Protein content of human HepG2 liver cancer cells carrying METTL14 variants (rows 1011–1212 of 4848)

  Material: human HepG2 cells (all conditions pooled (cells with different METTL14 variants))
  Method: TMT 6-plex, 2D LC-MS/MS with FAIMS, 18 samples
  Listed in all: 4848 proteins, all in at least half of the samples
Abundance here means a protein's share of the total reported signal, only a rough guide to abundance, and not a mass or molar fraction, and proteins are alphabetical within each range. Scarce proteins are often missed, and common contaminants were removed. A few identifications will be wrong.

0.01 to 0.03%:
  A1CF (APOBEC1 complementation factor)
  AAMP (Angio-associated migratory cell protein)
  AASS (Alpha-aminoadipic semialdehyde synthase, mitochondrial)
  ABHD14B (Putative protein-lysine deacylase ABHD14B)
  ACBD3 (Golgi resident protein GCP60)
  ACSM2B/ACSM2A (Acyl-coenzyme A synthetase ACSM2B, mitochondrial)
  ACSS1 (Acetyl-coenzyme A synthetase 2-like, mitochondrial)
  ADRM1 (Proteasomal ubiquitin receptor ADRM1)
  AHSG (Alpha-2-HS-glycoprotein)
  AIMP2 (Aminoacyl tRNA synthase complex-interacting multifunctional protein 2)
  AK1 (Adenylate kinase isoenzyme 1)
  AP1B1 (AP-1 complex subunit beta-1)
  ARFGEF2 (Brefeldin A-inhibited guanine nucleotide-exchange protein 2)
  ARHGAP1 (Rho GTPase-activating protein 1)
  ARL1 (ADP-ribosylation factor-like protein 1)
  ARPC1B (Actin-related protein 2/3 complex subunit 1B)
  ARPC3 (Actin-related protein 2/3 complex subunit 3)
  ATG4B (Cysteine protease ATG4B)
  ATP5PB (ATP synthase peripheral stalk subunit b, mitochondrial)
  BPNT1 (3'(2'),5'-bisphosphate nucleotidase 1)
  CAPNS1 (Calpain small subunit 1)
  CAPZA2 (F-actin-capping protein subunit alpha-2)
  CCDC6 (Coiled-coil domain-containing protein 6)
  CDK1 (Cyclin-dependent kinase 1)
  CDV3 (Protein CDV3 homolog)
  CHDH (Choline dehydrogenase, mitochondrial)
  CHMP4B (Charged multivesicular body protein 4b)
  CKAP4 (Cytoskeleton-associated protein 4)
  CMTR1 (Cap-specific mRNA (nucleoside-2'-O-)-methyltransferase 1)
  COASY (Bifunctional coenzyme A synthase)
  COPS2 (COP9 signalosome complex subunit 2)
  COPS6 (COP9 signalosome complex subunit 6)
  COPZ1 (Coatomer subunit zeta-1)
  CPD (Carboxypeptidase D)
  CRTAP (Cartilage-associated protein)
  CSTB (Cystatin-B)
  CTPS2 (CTP synthase 2)
  CUL4B (Cullin-4B)
  CYB5B (Cytochrome b5 type B)
  DAP3 (Small ribosomal subunit protein mS29)
  DDX6 (Probable ATP-dependent RNA helicase DDX6)
  DIABLO (Diablo IAP-binding mitochondrial protein)
  DNAJC8 (DnaJ homolog subfamily C member 8)
  DNPEP (Aspartyl aminopeptidase)
  DUSP3 (Dual specificity protein phosphatase 3)
  EDC4 (Enhancer of mRNA-decapping protein 4)
  EIF2B1 (Translation initiation factor eIF2B subunit alpha)
  EIF3F (Eukaryotic translation initiation factor 3 subunit F)
  EIF3M (Eukaryotic translation initiation factor 3 subunit M)
  EIF5B (Eukaryotic translation initiation factor 5B)
  ERLIN2 (Erlin-2)
  FAM136A (Protein FAM136A)
  FKBP1A (Peptidyl-prolyl cis-trans isomerase FKBP1A)
  FTO (Alpha-ketoglutarate-dependent dioxygenase FTO)
  GAA (Lysosomal alpha-glucosidase)
  GATD3 (Glutamine amidotransferase-like class 1 domain-containing protein 3, mitochondrial)
  GEMIN5 (Gem-associated protein 5)
  GLS (Glutaminase kidney isoform, mitochondrial)
  GMFB (Glia maturation factor beta)
  GNPDA1 (Glucosamine-6-phosphate deaminase 1)
  GTF2I (General transcription factor II-I)
  H2AC14/H2AC12/H2AJ/… (Histone H2A type 1-J)
  HEBP1 (Heme-binding protein 1)
  HEXA (Beta-hexosaminidase subunit alpha)
  HEXB (Beta-hexosaminidase subunit beta)
  HMGB1/HMGB1P1 (High mobility group protein B1)
  HNRNPA3 (Heterogeneous nuclear ribonucleoprotein A3)
  HNRNPAB (Heterogeneous nuclear ribonucleoprotein A/B)
  HNRNPUL1 (Heterogeneous nuclear ribonucleoprotein U-like protein 1)
  HPRT1 (Hypoxanthine-guanine phosphoribosyltransferase)
  HSD17B12 (Very-long-chain 3-oxoacyl-CoA reductase)
  ICAM1 (Intercellular adhesion molecule 1)
  IDH3A (Isocitrate dehydrogenase [NAD] subunit alpha, mitochondrial)
  IDH3B (Isocitrate dehydrogenase [NAD] subunit beta, mitochondrial)
  IGSF1 (Immunoglobulin superfamily member 1)
  KLC1 (Kinesin light chain 1)
  KPNA3 (Importin subunit alpha-4)
  LANCL1 (Glutathione S-transferase LANCL1)
  LGALS3BP (Galectin-3-binding protein)
  LIG1 (DNA ligase 1)
  LRBA (Lipopolysaccharide-responsive and beige-like anchor protein)
  LUC7L2 (Putative RNA-binding protein Luc7-like 2)
  MAN1A1 (Mannosyl-oligosaccharide 1,2-alpha-mannosidase IA)
  MANF (Mesencephalic astrocyte-derived neurotrophic factor)
  MAP2K2 (Dual specificity mitogen-activated protein kinase kinase 2)
  MAPK14 (Mitogen-activated protein kinase 14)
  MAT2A (S-adenosylmethionine synthase isoform type-2)
  MCFD2 (Multiple coagulation factor deficiency protein 2)
  MIX23 (Protein MIX23)
  MMUT (Methylmalonyl-CoA mutase, mitochondrial)
  MRPS2 (Small ribosomal subunit protein uS2m)
  MRPS27 (Small ribosomal subunit protein mS27)
  NAPA (Alpha-soluble NSF attachment protein)
  NAXE (NAD(P)H-hydrate epimerase)
  NOLC1 (Nucleolar and coiled-body phosphoprotein 1)
  NPLOC4 (Nuclear protein localization protein 4 homolog)
  NRAS (GTPase NRas)
  NUP205 (Nuclear pore complex protein Nup205)
  OGFOD1 (Prolyl 3-hydroxylase OGFOD1)
  OGFR (Opioid growth factor receptor)
  OPA1 (Dynamin-like GTPase OPA1, mitochondrial)
  PABPN1 (Polyadenylate-binding protein 2)
  PDCD5 (Programmed cell death protein 5)
  PDXK (Pyridoxal kinase)
  PLOD3 (Multifunctional procollagen lysine hydroxylase and glycosyltransferase LH3)
  PPCS (Phosphopantothenate--cysteine ligase)
  PPIF (Peptidyl-prolyl cis-trans isomerase F, mitochondrial)
  PPIL1 (Peptidyl-prolyl cis-trans isomerase-like 1)
  PPP4R3A (Serine/threonine-protein phosphatase 4 regulatory subunit 3A)
  PRKAR1A (cAMP-dependent protein kinase type I-alpha regulatory subunit)
  PSMD14 (26S proteasome non-ATPase regulatory subunit 14)
  PUF60 (Poly(U)-binding-splicing factor PUF60)
  RABGGTA (Geranylgeranyl transferase type-2 subunit alpha)
  RBM12 (RNA-binding protein 12)
  RBM39 (RNA-binding protein 39)
  RBP4 (Retinol-binding protein 4)
  RCN1 (Reticulocalbin-1)
  RPL17 (Large ribosomal subunit protein uL22)
  RPL19 (Large ribosomal subunit protein eL19)
  RPL36 (Large ribosomal subunit protein eL36)
  RRM1 (Ribonucleoside-diphosphate reductase large subunit)
  RRM2 (Ribonucleoside-diphosphate reductase subunit M2)
  RSL1D1 (Ribosomal L1 domain-containing protein 1)
  RUVBL1 (RuvB-like 1)
  SCCPDH (Saccharopine dehydrogenase-like oxidoreductase)
  SEC22B (Vesicle-trafficking protein SEC22b)
  SERPINB6 (Serpin B6)
  SERPINB9 (Serpin B9)
  SGTA (Small glutamine-rich tetratricopeptide repeat-containing protein alpha)
  SHMT1 (Serine hydroxymethyltransferase, cytosolic)
  SHTN1 (Shootin-1)
  SMYD5 (Protein-lysine N-trimethyltransferase SMYD5)
  SPAG9 (C-Jun-amino-terminal kinase-interacting protein 4)
  SRSF5 (Serine/arginine-rich splicing factor 5)
  SSR1 (Translocon-associated protein subunit alpha)
  STAT3 (Signal transducer and activator of transcription 3)
  STT3A (Dolichyl-diphosphooligosaccharide--protein glycosyltransferase subunit STT3A)
  SUMO1 (Small ubiquitin-related modifier 1)
  TAGLN2 (Transgelin-2)
  TCAF1 (TRPM8 channel-associated factor 1)
  TECR (Very-long-chain enoyl-CoA reductase)
  TGM2 (Protein-glutamine gamma-glutamyltransferase 2)
  TP53I3 (Quinone oxidoreductase PIG3)
  TRA2B (Transformer-2 protein homolog beta)
  TRIM25 (E3 ubiquitin/ISG15 ligase TRIM25)
  TST (Thiosulfate sulfurtransferase)
  TTC38 (Tetratricopeptide repeat protein 38)
  UBE2O ((E3-independent) E2 ubiquitin-conjugating enzyme)
  UCHL5 (Ubiquitin carboxyl-terminal hydrolase isozyme L5)
  UQCC2 (Ubiquinol-cytochrome c reductase complex assembly factor 2)
  UQCRC2 (Cytochrome b-c1 complex subunit 2, mitochondrial)
  USP9X (Ubiquitin carboxyl-terminal hydrolase 9X)
  VAPA (Vesicle-associated membrane protein-associated protein A)

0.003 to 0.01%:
  ACSS2 (Acetyl-coenzyme A synthetase, cytoplasmic)
  AIP (AH receptor-interacting protein)
  AJUBA (LIM domain-containing protein ajuba)
  APOE (Apolipoprotein E)
  ASAH1 (Acid ceramidase)
  ATP5MK (ATP synthase F(0) complex subunit k, mitochondrial)
  CAB39 (Calcium-binding protein 39)
  CKB (Creatine kinase B-type)
  CSNK2A2 (Casein kinase II subunit alpha')
  DDX23 (Probable ATP-dependent RNA helicase DDX23)
  DNAJC3 (DnaJ homolog subfamily C member 3)
  DOCK7 (Dedicator of cytokinesis protein 7)
  FMO5 (Flavin-containing monooxygenase 5)
  GORASP2 (Golgi reassembly-stacking protein 2)
  GPX2 (Glutathione peroxidase 2)
  HAGH (Hydroxyacylglutathione hydrolase, mitochondrial)
  HSPA4L (Heat shock 70 kDa protein 4L)
  IGF2BP2 (Insulin-like growth factor 2 mRNA-binding protein 2)
  LYPLA2 (Acyl-protein thioesterase 2)
  MAN2C1 (Alpha-mannosidase 2C1)
  MRPL11 (Large ribosomal subunit protein uL11m)
  MSH6 (DNA mismatch repair protein Msh6)
  MTPN (Myotrophin)
  MVD (Diphosphomevalonate decarboxylase)
  NIT2 (Omega-amidase NIT2)
  NUP98 (Nuclear pore complex protein Nup98-Nup96)
  OPLAH (5-oxoprolinase)
  PCCA (Propionyl-CoA carboxylase alpha chain, mitochondrial)
  PHYHIPL (Phytanoyl-CoA hydroxylase-interacting protein-like)
  PPAT (Amidophosphoribosyltransferase)
  PRCP (Lysosomal Pro-X carboxypeptidase)
  PTCD3 (Small ribosomal subunit protein mS39)
  RPS24 (Small ribosomal subunit protein eS24)
  RTRAF (RNA transcription, translation and transport factor protein)
  SACM1L (Phosphatidylinositol-3-phosphatase SAC1)
  SRSF7 (Serine/arginine-rich splicing factor 7)
  STRN3 (Striatin-3)
  TBCD (Tubulin-specific chaperone D)
  TCEA1 (Transcription elongation factor A protein 1)
  TFG (Protein TFG)
  TM9SF3 (Transmembrane 9 superfamily member 3)
  TMED7 (Transmembrane emp24 domain-containing protein 7)
  TMOD3 (Tropomodulin-3)
  TOMM34 (Mitochondrial import receptor subunit TOM34)
  TSNAX (Translin-associated protein X)
  TTC1 (Tetratricopeptide repeat protein 1)
  UAP1 (UDP-N-acetylhexosamine pyrophosphorylase)
  VAPB (Vesicle-associated membrane protein-associated protein B/C)
  ZCCHC3 (Zinc finger CCHC domain-containing protein 3)